**FAM3C – Protein FAM3C in Macaca mulatta**

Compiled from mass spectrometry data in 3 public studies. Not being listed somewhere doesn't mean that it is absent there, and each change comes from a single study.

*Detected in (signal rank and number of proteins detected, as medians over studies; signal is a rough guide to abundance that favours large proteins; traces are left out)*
- cerebrospinal fluid [no. 120 of 750 (1 study)]
- seminal plasma [no. 330 of 1600 (1 study)]

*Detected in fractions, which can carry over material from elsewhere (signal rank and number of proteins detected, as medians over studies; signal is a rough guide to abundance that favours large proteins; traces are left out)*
- amniotic fluid, depleted of abundant proteins [no. 120 of 1300 (1 study)]